CKMT2, creatine kinase, Ictidomys tridecemlineatus

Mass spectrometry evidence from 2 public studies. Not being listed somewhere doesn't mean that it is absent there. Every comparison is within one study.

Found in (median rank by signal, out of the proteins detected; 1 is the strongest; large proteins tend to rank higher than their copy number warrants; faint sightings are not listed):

- skeletal muscle fibers — #31 of 2600 (1 study)

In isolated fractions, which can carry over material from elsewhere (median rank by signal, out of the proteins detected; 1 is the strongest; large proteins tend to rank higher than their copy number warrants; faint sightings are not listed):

- quadriceps muscle, organelle-enriched fraction — #13 of 78 (1 study)
- heart, organelle-enriched fraction — #26 of 110 (1 study)